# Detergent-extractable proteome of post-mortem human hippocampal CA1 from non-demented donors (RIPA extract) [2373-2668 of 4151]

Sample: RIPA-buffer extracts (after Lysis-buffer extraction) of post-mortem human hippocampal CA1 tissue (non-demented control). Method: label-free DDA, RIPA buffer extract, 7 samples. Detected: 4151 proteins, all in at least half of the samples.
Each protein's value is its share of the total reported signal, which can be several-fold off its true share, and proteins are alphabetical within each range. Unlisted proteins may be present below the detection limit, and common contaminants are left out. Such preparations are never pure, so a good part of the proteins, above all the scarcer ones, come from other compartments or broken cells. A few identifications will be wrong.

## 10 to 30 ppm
ABCA8 (ABC-type organic anion transporter ABCA8) [O94911]: annotated in: cell membrane and basolateral cell membrane; ABHD14B (Putative protein-lysine deacylase ABHD14B) [Q96IU4]: annotated in: cytoplasm and nucleus; ACADM (Medium-chain specific acyl-CoA dehydrogenase, mitochondrial) [P11310]: annotated in: mitochondrion; ACOT8 (Acyl-coenzyme A thioesterase 8) [O14734]: annotated in: peroxisome; ACTA2 (Actin, aortic smooth muscle) [P62736]: annotated in: cytoplasm and cytoskeleton; ACTL6A (Actin-like protein 6A) [O96019]: annotated in: nucleus; ACTR3B (Actin-related protein 3B) [Q9P1U1]: annotated in: cytoplasm and cytoskeleton; ADA (Adenosine deaminase) [P00813]: annotated in: cell membrane and cell junction; ADH1B (All-trans-retinol dehydrogenase [NAD(+)] ADH1B) [P00325]: annotated in: cytoplasm; ADK (Adenosine kinase) [P55263]: annotated in: nucleus and cytoplasm; AK3 (GTP:AMP phosphotransferase AK3, mitochondrial) [Q9UIJ7]: annotated in: mitochondrion; AKAP7 (A-kinase anchor protein 7 isoform gamma) [Q9P0M2]: annotated in: nucleus and cytoplasm; ALYREF (THO complex subunit 4) [Q86V81]: annotated in: nucleus and cytoplasm; ANLN (Anillin) [Q9NQW6]: annotated in: nucleus and cytoplasm; AOC2 (Amine oxidase [copper-containing] 2) [O75106]: annotated in: cell membrane and cytoplasm; APC (Adenomatous polyposis coli protein) [P25054]: annotated in: cell junction and adherens junction; APOH (Beta-2-glycoprotein 1) [P02749]: annotated in: secreted.
ARCN1 (Coatomer subunit delta) [P48444]: annotated in: cytoplasm and Golgi; ARFIP2 (Arfaptin-2) [P53365]: annotated in: Golgi; ARPC3 (Actin-related protein 2/3 complex subunit 3) [O15145]: annotated in: cytoplasm and cytoskeleton; BCKDHB (2-oxoisovalerate dehydrogenase subunit beta, mitochondrial) [P21953]: annotated in: mitochondrion; BCO2 (Carotenoid-cleaving dioxygenase, mitochondrial) [Q9BYV7]: annotated in: mitochondrion; BCS1L (Mitochondrial chaperone BCS1) [Q9Y276]: annotated in: mitochondrion; BID (BH3-interacting domain death agonist) [P55957]: annotated in: cytoplasm and mitochondrion; C12orf57 (Protein C10) [Q99622]: annotated in: cytoplasm; C15orf40 (UPF0235 protein C15orf40) [Q8WUR7]; C18orf32 (UPF0729 protein C18orf32) [Q8TCD1]: annotated in: endoplasmic reticulum and lipid droplet; C1orf21 (Uncharacterized protein C1orf21) [Q9H246]; C4A (Complement C4-A) [P0C0L4]: annotated in: secreted and synapse; CAB39 (Calcium-binding protein 39) [Q9Y376]: annotated in: cytoplasm; CACNB2 (Voltage-dependent L-type calcium channel subunit beta-2) [Q08289]: annotated in: cell membrane and sarcolemma; CAMK2B (Calcium/calmodulin-dependent protein kinase type II subunit beta) [Q13554]: annotated in: cytoplasm and cytoskeleton; CAMLG (Guided entry of tail-anchored proteins factor CAMLG) [P49069]: annotated in: endoplasmic reticulum; CAPN5 (Calpain-5) [O15484].
CARMIL1 (F-actin-uncapping protein LRRC16A) [Q5VZK9]: annotated in: cytoplasm and cytoskeleton; CC2D1B (Coiled-coil and C2 domain-containing protein 1B) [Q5T0F9]: annotated in: nucleus; CCAR1 (Cell division cycle and apoptosis regulator protein 1) [Q8IX12]: annotated in: cytoplasm and perinuclear region; CD46 (Membrane cofactor protein) [P15529]: annotated in: cytoplasmic vesicle and secretory vesicle; CDC42EP1 (Cdc42 effector protein 1) [Q00587]: annotated in: endomembrane system and cytoplasm; CDH10 (Cadherin-10) [Q9Y6N8]: annotated in: cell membrane; CDKN2C (Cyclin-dependent kinase 4 inhibitor C) [P42773]; CFI (Complement factor I) [P05156]: annotated in: secreted and extracellular space; CHMP3 (Charged multivesicular body protein 3) [Q9Y3E7]: annotated in: cytoplasm and cytosol; CKAP5 (Cytoskeleton-associated protein 5) [Q14008]: annotated in: cytoplasm and cytoskeleton; CMBL (Carboxymethylenebutenolidase homolog) [Q96DG6]: annotated in: cytoplasm and cytosol; CMC1 (COX assembly mitochondrial protein homolog) [Q7Z7K0]: annotated in: mitochondrion; CMPK1 (UMP-CMP kinase) [P30085]: annotated in: nucleus and cytoplasm; COL1A2 (Collagen alpha-2(I) chain) [P08123]: annotated in: secreted and extracellular space; COPA (Coatomer subunit alpha) [P53621]: annotated in: cytoplasm and Golgi; COPS2 (COP9 signalosome complex subunit 2) [P61201]: annotated in: cytoplasm and nucleus; COPS7A (COP9 signalosome complex subunit 7a) [Q9UBW8]: annotated in: cytoplasm and nucleus.
COQ7 (NADPH-dependent 3-demethoxyubiquinone 3-hydroxylase, mitochondrial) [Q99807]: annotated in: mitochondrion and nucleus; CPLX3 (Complexin-3) [Q8WVH0]: annotated in: synapse and cell membrane; CREB1 (Cyclic AMP-responsive element-binding protein 1) [P16220]: annotated in: nucleus; CRELD1 (Protein disulfide isomerase CRELD1) [Q96HD1]: annotated in: membrane; CRIP1 (Cysteine-rich protein 1) [P50238]; CRYGA (Gamma-crystallin A) [P11844]; CSE1L (Exportin-2) [P55060]: annotated in: cytoplasm and nucleus; CWC15 (Spliceosome-associated protein CWC15 homolog) [Q9P013]: annotated in: nucleus; CYRIB (CYFIP-related Rac1 interactor B) [Q9NUQ9]: annotated in: membrane and mitochondrion; DCTN5 (Dynactin subunit 5) [Q9BTE1]: annotated in: cytoplasm and cytoskeleton; DDOST (Dolichyl-diphosphooligosaccharide--protein glycosyltransferase 48 kDa subunit) [P39656]: annotated in: endoplasmic reticulum; DGKE (Diacylglycerol kinase epsilon) [P52429]: annotated in: membrane and cytoplasm; DGLUCY (D-glutamate cyclase, mitochondrial) [Q7Z3D6]: annotated in: mitochondrion; DHODH (Dihydroorotate dehydrogenase (quinone), mitochondrial) [Q02127]: annotated in: mitochondrion; DHRS11 (Dehydrogenase/reductase SDR family member 11) [Q6UWP2]: annotated in: secreted; DIDO1 (Death-inducer obliterator 1) [Q9BTC0]: annotated in: cytoplasm and nucleus; DNAJC10 (DnaJ homolog subfamily C member 10) [Q8IXB1]: annotated in: endoplasmic reticulum.
DOCK4 (Dedicator of cytokinesis protein 4) [Q8N1I0]: annotated in: cell membrane and cell projection; EBP (3-beta-hydroxysteroid-Delta(8),Delta(7)-isomerase) [Q15125]: annotated in: endoplasmic reticulum and nucleus; ECHDC1 (Ethylmalonyl-CoA decarboxylase) [Q9NTX5]: annotated in: cytoplasm and cytosol; ECHDC3 (Enoyl-CoA hydratase domain-containing protein 3, mitochondrial) [Q96DC8]: annotated in: mitochondrion; EEF1A2 (Elongation factor 1-alpha 2) [Q05639]: annotated in: endoplasmic reticulum; EIF4A3 (Eukaryotic initiation factor 4A-III) [P38919]: annotated in: nucleus and cytoplasm; EIF6 (Eukaryotic translation initiation factor 6) [P56537]: annotated in: cytoplasm and nucleus; ELFN2 (Protein phosphatase 1 regulatory subunit 29) [Q5R3F8]: annotated in: membrane; ENPP4 (Bis(5'-adenosyl)-triphosphatase ENPP4) [Q9Y6X5]: annotated in: cell membrane; EPDR1 (Mammalian ependymin-related protein 1) [Q9UM22]: annotated in: lysosome and secreted; ERO1A (ERO1-like protein alpha) [Q96HE7]: annotated in: endoplasmic reticulum and Golgi; EYS (Protein eyes shut homolog) [Q5T1H1]: annotated in: cell projection and cilium; FABP6 (Gastrotropin) [P51161]: annotated in: cytoplasm and membrane; FAIM (Fas apoptotic inhibitory molecule 1) [Q9NVQ4]: annotated in: cytoplasm; FAM241B (Protein FAM241B) [Q96D05]: annotated in: membrane; FARP1 (FERM, ARHGEF and pleckstrin domain-containing protein 1) [Q9Y4F1]: annotated in: cell membrane and synapse; FBP1 (Fructose-1,6-bisphosphatase 1) [P09467].
FDPS (Farnesyl pyrophosphate synthase) [P14324]: annotated in: cytoplasm; FKBP15 (FK506-binding protein 15) [Q5T1M5]: annotated in: cytoplasm and cell projection; FN3KRP (Ketosamine-3-kinase) [Q9HA64]; FOLR2 (Folate receptor beta) [P14207]: annotated in: cell membrane and secreted; FTO (Alpha-ketoglutarate-dependent dioxygenase FTO) [Q9C0B1]: annotated in: nucleus and cytoplasm; GAB1 (GRB2-associated-binding protein 1) [Q13480]; GALE (UDP-glucose 4-epimerase) [Q14376]; GALT (Galactose-1-phosphate uridylyltransferase) [P07902]; GFRA2 (GDNF family receptor alpha-2) [O00451]: annotated in: cell membrane; GGA1 (ADP-ribosylation factor-binding protein GGA1) [Q9UJY5]: annotated in: Golgi and endosome membrane; GGT5 (Glutathione hydrolase 5 proenzyme) [P36269]: annotated in: membrane; GHDC (GH3 domain-containing protein) [Q8N2G8]: annotated in: endoplasmic reticulum and nucleus; GNAZ (Guanine nucleotide-binding protein G(z) subunit alpha) [P19086]: annotated in: membrane; GNS (N-acetylglucosamine-6-sulfatase) [P15586]: annotated in: lysosome; GOLM2 (Protein GOLM2) [Q6P4E1]: annotated in: membrane; GOSR2 (Golgi SNAP receptor complex member 2) [O14653]: annotated in: Golgi and endoplasmic reticulum; GPR37 (Prosaposin receptor GPR37) [O15354]: annotated in: cell projection and dendrite.
GPR37L1 (G-protein coupled receptor 37-like 1) [O60883]: annotated in: cell membrane and cell projection; GPS1 (COP9 signalosome complex subunit 1) [Q13098]: annotated in: cytoplasm and nucleus; GPX3 (Glutathione peroxidase 3) [P22352]: annotated in: secreted; GRIA3 (Glutamate receptor 3) [P42263]: annotated in: cell membrane and postsynaptic cell membrane; GRN (Progranulin) [P28799]: annotated in: secreted and lysosome; GSTM3 (Glutathione S-transferase Mu 3) [P21266]: annotated in: cytoplasm; GUCA1A (Guanylyl cyclase-activating protein 1) [P43080]: annotated in: membrane and photoreceptor inner segment; GYG1 (Glycogenin-1) [P46976]: annotated in: cytoplasm and nucleus; H2AC25 (Histone H2A type 3) [Q7L7L0]: annotated in: nucleus and chromosome; HACD3 (Very-long-chain (3R)-3-hydroxyacyl-CoA dehydratase 3) [Q9P035]: annotated in: endoplasmic reticulum; HCN2 (Potassium/sodium hyperpolarization-activated cyclic nucleotide-gated channel 2) [Q9UL51]: annotated in: cell membrane; HEXA (Beta-hexosaminidase subunit alpha) [P06865]: annotated in: lysosome; HLA-B (HLA class I histocompatibility antigen, B alpha chain) [P01889]: annotated in: cell membrane and endoplasmic reticulum; HLA-C (HLA class I histocompatibility antigen, C alpha chain) [P10321]: annotated in: cell membrane and endoplasmic reticulum; HMG20A (High mobility group protein 20A) [Q9NP66]: annotated in: nucleus; HMGB3 (High mobility group protein B3) [O15347]: annotated in: nucleus and chromosome; HOOK3 (Protein Hook homolog 3) [Q86VS8]: annotated in: cytoplasm and cytoskeleton.
IGF2R (Cation-independent mannose-6-phosphate receptor) [P11717]: annotated in: Golgi and endosome membrane; IGHG2 (Immunoglobulin heavy constant gamma 2) [P01859]: annotated in: secreted and cell membrane; IMPDH1 (Inosine-5'-monophosphate dehydrogenase 1) [P20839]: annotated in: cytoplasm and nucleus; INSR (Insulin receptor) [P06213]: annotated in: cell membrane and late endosome; IPO7 (Importin-7) [O95373]: annotated in: cytoplasm and nucleus; IRGQ (Immunity-related GTPase family Q protein) [Q8WZA9]: annotated in: lysosome and cytoplasmic vesicle; ITGA7 (Integrin alpha-7) [Q13683]: annotated in: membrane; ITGB4 (Integrin beta-4) [P16144]: annotated in: cell membrane and cell junction; KAZN (Kazrin) [Q674X7]: annotated in: cytoplasm and cytoskeleton; KCNA1 (Potassium voltage-gated channel subfamily A member 1) [Q09470]: annotated in: cell membrane and membrane; KCNQ2 (Potassium voltage-gated channel subfamily KQT member 2) [O43526]: annotated in: cell membrane; KIAA1549 (UPF0606 protein KIAA1549) [Q9HCM3]: annotated in: membrane and cell projection; KYAT3 (Kynurenine--oxoglutarate transaminase 3) [Q6YP21]; LDHD (Probable D-lactate dehydrogenase, mitochondrial) [Q86WU2]: annotated in: mitochondrion; LIMA1 (LIM domain and actin-binding protein 1) [Q9UHB6]: annotated in: cytoplasm and cell junction; LNPEP (Leucyl-cystinyl aminopeptidase) [Q9UIQ6]: annotated in: cell membrane and secreted; LPP (Lipoma-preferred partner) [Q93052]: annotated in: nucleus and cytoplasm.
LRRC47 (Leucine-rich repeat-containing protein 47) [Q8N1G4]; LRRC57 (Leucine-rich repeat-containing protein 57) [Q8N9N7]: annotated in: membrane; LSM14A (Protein LSM14 homolog A) [Q8ND56]: annotated in: cytoplasm and p-body; LSM3 (U6 snRNA-associated Sm-like protein LSm3) [P62310]: annotated in: nucleus; LSM7 (U6 snRNA-associated Sm-like protein LSm7) [Q9UK45]: annotated in: nucleus; LYNX1 (Ly-6/neurotoxin-like protein 1) [P0DP58]: annotated in: cell membrane and cell projection; LYSMD2 (LysM and putative peptidoglycan-binding domain-containing protein 2) [Q8IV50]; MACROH2A1 (Core histone macro-H2A.1) [O75367]: annotated in: nucleus and chromosome; MAPK8IP3 (C-Jun-amino-terminal kinase-interacting protein 3) [Q9UPT6]: annotated in: cytoplasm and Golgi; MARS1 (Methionine--tRNA ligase, cytoplasmic) [P56192]: annotated in: cytoplasm and cytosol; MGST3 (Glutathione S-transferase 3, mitochondrial) [O14880]: annotated in: mitochondrion; MKKS (Alternative protein MKKS) [Q9HB66]; MMGT1 (ER membrane protein complex subunit 5) [Q8N4V1]: annotated in: endoplasmic reticulum and Golgi; MRPL19 (Large ribosomal subunit protein bL19m) [P49406]: annotated in: mitochondrion; MRPL45 (Large ribosomal subunit protein mL45) [Q9BRJ2]: annotated in: mitochondrion; MRPL9 (Large ribosomal subunit protein bL9m) [Q9BYD2]: annotated in: mitochondrion; MT-ATP6 (ATP synthase F(0) complex subunit a) [P00846]: annotated in: mitochondrion.
MYADM (Myeloid-associated differentiation marker) [Q96S97]: annotated in: membrane; NADK2 (NAD kinase 2, mitochondrial) [Q4G0N4]: annotated in: mitochondrion; NAE1 (NEDD8-activating enzyme E1 regulatory subunit) [Q13564]: annotated in: cell membrane; NCSTN (Nicastrin) [Q92542]: annotated in: membrane and cytoplasmic vesicle membrane; NDUFA3 (NADH dehydrogenase [ubiquinone] 1 alpha subcomplex subunit 3) [O95167]: annotated in: mitochondrion; NDUFAF3 (NADH dehydrogenase [ubiquinone] 1 alpha subcomplex assembly factor 3) [Q9BU61]: annotated in: nucleus and mitochondrion; NDUFS7 (NADH dehydrogenase [ubiquinone] iron-sulfur protein 7, mitochondrial) [O75251]: annotated in: mitochondrion; NMT2 (Glycylpeptide N-tetradecanoyltransferase 2) [O60551]: annotated in: cytoplasm and membrane; NOLC1 (Nucleolar and coiled-body phosphoprotein 1) [Q14978]: annotated in: nucleus and nucleolus; NTRK2 (BDNF/NT-3 growth factors receptor) [Q16620]: annotated in: cell membrane and endosome membrane; NUDT2 (Bis(5'-nucleosyl)-tetraphosphatase [asymmetrical]) [P50583]; NUTF2 (Nuclear transport factor 2) [P61970]: annotated in: cytoplasm and cytosol; OAT (Ornithine aminotransferase, mitochondrial) [P04181]: annotated in: mitochondrion; OGA (Protein O-GlcNAcase) [O60502]: annotated in: nucleus and cytoplasm; OPLAH (5-oxoprolinase) [O14841]: annotated in: cytoplasm and cytosol; OSBP (Oxysterol-binding protein 1) [P22059]: annotated in: cytoplasm and cytosol; OSTF1 (Osteoclast-stimulating factor 1) [Q92882]: annotated in: cytoplasm.
PCBD2 (Pterin-4-alpha-carbinolamine dehydratase 2) [Q9H0N5]; PCBP2 (Poly(rC)-binding protein 2) [Q15366]: annotated in: nucleus and cytoplasm; PCNA (Proliferating cell nuclear antigen) [P12004]: annotated in: nucleus; PEX5L (PEX5-related protein) [Q8IYB4]: annotated in: cytoplasm and membrane; PGPEP1 (Pyroglutamyl-peptidase 1) [Q9NXJ5]: annotated in: cytoplasm; PITRM1 (Presequence protease, mitochondrial) [Q5JRX3]: annotated in: mitochondrion; PLCB2 (1-phosphatidylinositol 4,5-bisphosphate phosphodiesterase beta-2) [Q00722]; PLCD1 (1-phosphatidylinositol 4,5-bisphosphate phosphodiesterase delta-1) [P51178]; PLCL1 (Inactive phospholipase C-like protein 1) [Q15111]: annotated in: cytoplasm; PLEKHA5 (Pleckstrin homology domain-containing family A member 5) [Q9HAU0]: annotated in: cytoplasm; PLEKHA7 (Pleckstrin homology domain-containing family A member 7) [Q6IQ23]: annotated in: cell junction and adherens junction; PLEKHB1 (Pleckstrin homology domain-containing family B member 1) [Q9UF11]: annotated in: membrane and cytoplasm; PLEKHO2 (Pleckstrin homology domain-containing family O member 2) [Q8TD55]; PLS1 (Plastin-1) [Q14651]: annotated in: cytoplasm and cell projection; POLR2A (DNA-directed RNA polymerase II subunit RPB1) [P24928]: annotated in: nucleus and cytoplasm; PPFIA3 (Liprin-alpha-3) [O75145]: annotated in: cytoplasm and cytoplasmic vesicle; PPM1E (Protein phosphatase 1E) [Q8WY54]: annotated in: nucleus and cytoplasm.
PPP6C (Serine/threonine-protein phosphatase 6 catalytic subunit) [O00743]: annotated in: mitochondrion and cytoplasm; PPP6R3 (Serine/threonine-protein phosphatase 6 regulatory subunit 3) [Q5H9R7]: annotated in: cytoplasm and nucleus; PREB (Guanine nucleotide-exchange factor SEC12) [Q9HCU5]: annotated in: endoplasmic reticulum and nucleus; PRKCA (Protein kinase C alpha type) [P17252]: annotated in: cytoplasm and cell membrane; PSMB10 (Proteasome subunit beta type-10) [P40306]: annotated in: cytoplasm and nucleus; PTK2 (Focal adhesion kinase 1) [Q05397]: annotated in: cell junction and focal adhesion; PUF60 (Poly(U)-binding-splicing factor PUF60) [Q9UHX1]: annotated in: nucleus; PVR (Poliovirus receptor) [P15151]: annotated in: cell membrane and secreted; RAB11FIP5 (Rab11 family-interacting protein 5) [Q9BXF6]: annotated in: cytoplasm and recycling endosome membrane; RAB35 (Ras-related protein Rab-35) [Q15286]: annotated in: cell membrane and membrane; RAB3C (Ras-related protein Rab-3C) [Q96E17]: annotated in: cell membrane; RAB5B (Ras-related protein Rab-5B) [P61020]: annotated in: cell membrane and early endosome membrane; RAMAC (RNA guanine-N7 methyltransferase activating subunit) [Q9BTL3]: annotated in: nucleus; RAP1A (Ras-related protein Rap-1A) [P62834]: annotated in: cell membrane and cytoplasm; RAP1B (Ras-related protein Rap-1b) [P61224]: annotated in: cell membrane and cytoplasm; RARS1 (Arginine--tRNA ligase, cytoplasmic) [P54136]: annotated in: cytoplasm and cytosol; RBKS (Ribokinase) [Q9H477]: annotated in: cytoplasm and nucleus.
RDH10 (Retinol dehydrogenase 10) [Q8IZV5]: annotated in: microsome membrane and endoplasmic reticulum; RDH12 (Retinol dehydrogenase 12) [Q96NR8]: annotated in: endoplasmic reticulum; RGS10 (Regulator of G-protein signaling 10) [O43665]: annotated in: cytoplasm and cytosol; RGS9 (Regulator of G-protein signaling 9) [O75916]: annotated in: membrane; RNASET2 (Ribonuclease T2) [O00584]: annotated in: secreted and lysosome; RNF170 (E3 ubiquitin-protein ligase RNF170) [Q96K19]: annotated in: endoplasmic reticulum; RNMT (mRNA cap guanine-N(7) methyltransferase) [O43148]: annotated in: nucleus; ROCK2 (Rho-associated protein kinase 2) [O75116]: annotated in: cytoplasm and cell membrane; RPL14 (Large ribosomal subunit protein eL14) [P50914]: annotated in: cytoplasm; RPL17 (Large ribosomal subunit protein uL22) [P18621]: annotated in: cytoplasm; RPL18 (Large ribosomal subunit protein eL18) [Q07020]: annotated in: cytoplasm and cytosol; RPL24 (Large ribosomal subunit protein eL24) [P83731]: annotated in: cytoplasm; RPL7 (Large ribosomal subunit protein uL30) [P18124]: annotated in: cytoplasm; RPS23 (Small ribosomal subunit protein uS12) [P62266]: annotated in: cytoplasm and cytosol; RPS27 (Small ribosomal subunit protein eS27) [P42677]: annotated in: cytoplasm and nucleus; RPS4X (Small ribosomal subunit protein eS4, X isoform) [P62701]: annotated in: cytoplasm and nucleus; RPS7 (Small ribosomal subunit protein eS7) [P62081]: annotated in: cytoplasm and cytoskeleton.
RUVBL2 (RuvB-like 2) [Q9Y230]: annotated in: nucleus and nucleoplasm; S100A4 (Protein S100-A4) [P26447]: annotated in: secreted and nucleus; SACM1L (Phosphatidylinositol-3-phosphatase SAC1) [Q9NTJ5]: annotated in: endoplasmic reticulum and Golgi; SAE1 (SUMO-activating enzyme subunit 1) [Q9UBE0]: annotated in: nucleus; SCLY (Selenocysteine lyase) [Q96I15]: annotated in: cytoplasm and cytosol; SDHAF4 (Succinate dehydrogenase assembly factor 4, mitochondrial) [Q5VUM1]: annotated in: mitochondrion; SEC22B (Vesicle-trafficking protein SEC22b) [O75396]: annotated in: endoplasmic reticulum and Golgi; SEC24C (Protein transport protein Sec24C) [P53992]: annotated in: cytoplasmic vesicle and copii-coated vesicle membrane; SEC31A (Protein transport protein Sec31A) [O94979]: annotated in: cytoplasm and cytoplasmic vesicle; SELENOT (Thioredoxin reductase-like selenoprotein T) [P62341]: annotated in: endoplasmic reticulum; SF3A2 (Splicing factor 3A subunit 2) [Q15428]: annotated in: nucleus; SF3A3 (Splicing factor 3A subunit 3) [Q12874]: annotated in: nucleus; SHC3 (SHC-transforming protein 3) [Q92529]; SLC24A2 (Sodium/potassium/calcium exchanger 2) [Q9UI40]: annotated in: cell membrane; SLC25A13 (Electrogenic aspartate/glutamate antiporter SLC25A13, mitochondrial) [Q9UJS0]: annotated in: mitochondrion; SLC25A24 (Mitochondrial adenyl nucleotide antiporter SLC25A24) [Q6NUK1]: annotated in: mitochondrion; SLC25A6 (ADP/ATP translocase 3) [P12236]: annotated in: mitochondrion and membrane.
SLC6A1 (Sodium- and chloride-dependent GABA transporter 1) [P30531]: annotated in: cell membrane and presynapse; SLC6A11 (Sodium- and chloride-dependent GABA transporter 3) [P48066]: annotated in: cell membrane; SLK (STE20-like serine/threonine-protein kinase) [Q9H2G2]: annotated in: cytoplasm; SMPD3 (Sphingomyelin phosphodiesterase 3) [Q9NY59]: annotated in: Golgi and cell membrane; SNX18 (Sorting nexin-18) [Q96RF0]: annotated in: endomembrane system and endosome membrane; SNX2 (Sorting nexin-2) [O60749]: annotated in: early endosome membrane and cell projection; SNX5 (Sorting nexin-5) [Q9Y5X3]: annotated in: endosome and early endosome; SPARC (SPARC) [P09486]: annotated in: secreted and extracellular space; SPOCK2 (Testican-2) [Q92563]: annotated in: secreted and extracellular space; SPRYD4 (SPRY domain-containing protein 4) [Q8WW59]; SRC (Proto-oncogene tyrosine-protein kinase Src) [P12931]: annotated in: cell membrane and mitochondrion; SRM (Spermidine synthase) [P19623]; SRRM2 (Serine/arginine repetitive matrix protein 2) [Q9UQ35]: annotated in: nucleus; SRRT (Serrate RNA effector molecule homolog) [Q9BXP5]: annotated in: nucleus and nucleoplasm; SRSF7 (Serine/arginine-rich splicing factor 7) [Q16629]: annotated in: nucleus and cytoplasm; STMN2 (Stathmin-2) [Q93045]: annotated in: cytoplasm and perinuclear region; STT3A (Dolichyl-diphosphooligosaccharide--protein glycosyltransferase subunit STT3A) [P46977]: annotated in: endoplasmic reticulum.
STXBP3 (Syntaxin-binding protein 3) [O00186]: annotated in: cytoplasm and cytosol; SUMO1 (Small ubiquitin-related modifier 1) [P63165]: annotated in: nucleus and cytoplasm; SYNE2 (Nesprin-2) [Q8WXH0]: annotated in: nucleus and sarcoplasmic reticulum membrane; SYNJ2BP (Synaptojanin-2-binding protein) [P57105]: annotated in: mitochondrion; SYT12 (Synaptotagmin-12) [Q8IV01]: annotated in: cytoplasmic vesicle and secretory vesicle; TAPBP (Tapasin) [O15533]: annotated in: endoplasmic reticulum; TARDBP (TAR DNA-binding protein 43) [Q13148]: annotated in: nucleus and cytoplasm; TCEAL3 (Transcription elongation factor A protein-like 3) [Q969E4]: annotated in: nucleus; TCEAL4 (Transcription elongation factor A protein-like 4) [Q96EI5]: annotated in: nucleus; TFAM (Transcription factor A, mitochondrial) [Q00059]: annotated in: mitochondrion; THOC7 (THO complex subunit 7) [Q6I9Y2]: annotated in: cytoplasm and nucleus; THRAP3 (Thyroid hormone receptor-associated protein 3) [Q9Y2W1]: annotated in: nucleus and nucleoplasm; TIMM29 (Mitochondrial import inner membrane translocase subunit Tim29) [Q9BSF4]: annotated in: mitochondrion; TMED2 (Transmembrane emp24 domain-containing protein 2) [Q15363]: annotated in: cytoplasmic vesicle membrane and cytoplasmic vesicle; TMED4 (Transmembrane emp24 domain-containing protein 4) [Q7Z7H5]: annotated in: endoplasmic reticulum; TMEM163 (Transmembrane protein 163) [Q8TC26]: annotated in: cytoplasmic vesicle and secretory vesicle; TMT1A (Thiol S-methyltransferase TMT1A) [Q9H8H3]: annotated in: lipid droplet and endoplasmic reticulum.
TOMM22 (Mitochondrial import receptor subunit TOM22 homolog) [Q9NS69]: annotated in: mitochondrion; TOMM40 (Mitochondrial import receptor subunit TOM40 homolog) [O96008]: annotated in: mitochondrion; TOMM40L (Mitochondrial import receptor subunit TOM40B) [Q969M1]: annotated in: mitochondrion; TP53I3 (Quinone oxidoreductase PIG3) [Q53FA7]; TPMT (Thiopurine S-methyltransferase) [P51580]: annotated in: cytoplasm; TPRG1L (Tumor protein p63-regulated gene 1-like protein) [Q5T0D9]: annotated in: cytoplasmic vesicle and secretory vesicle; TRAPPC3 (Trafficking protein particle complex subunit 3) [O43617]: annotated in: Golgi and endoplasmic reticulum; TRIOBP (TRIO and F-actin-binding protein) [Q9H2D6]: annotated in: nucleus and cytoplasm; TRNT1 (CCA tRNA nucleotidyltransferase 1, mitochondrial) [Q96Q11]: annotated in: mitochondrion and cytoplasm; TTC9 (Tetratricopeptide repeat protein 9A) [Q92623]; TTYH3 (Protein tweety homolog 3) [Q9C0H2]: annotated in: cell membrane; TWF2 (Twinfilin-2) [Q6IBS0]: annotated in: cytoplasm and cytoskeleton; UBE2K (Ubiquitin-conjugating enzyme E2 K) [P61086]: annotated in: cytoplasm; UBXN4 (UBX domain-containing protein 4) [Q92575]: annotated in: endoplasmic reticulum and nucleus; UNC119 (Protein unc-119 homolog A) [Q13432]: annotated in: cytoplasm and cytoskeleton; UQCC2 (Ubiquinol-cytochrome c reductase complex assembly factor 2) [Q9BRT2]: annotated in: mitochondrion; UROD (Uroporphyrinogen decarboxylase) [P06132]: annotated in: cytoplasm and cytosol.
USP10 (Ubiquitin carboxyl-terminal hydrolase 10) [Q14694]: annotated in: cytoplasm and nucleus; UTRN (Utrophin) [P46939]: annotated in: postsynaptic cell membrane and cytoplasm; VASN (Vasorin) [Q6EMK4]: annotated in: membrane and secreted; VPS25 (Vacuolar protein-sorting-associated protein 25) [Q9BRG1]: annotated in: cytoplasm and endosome membrane; VPS28 (Vacuolar protein sorting-associated protein 28 homolog) [Q9UK41]: annotated in: cell membrane and late endosome membrane; XPNPEP3 (Xaa-Pro aminopeptidase 3) [Q9NQH7]: annotated in: mitochondrion and cytoplasm; ZNF428 (Zinc finger protein 428) [Q96B54].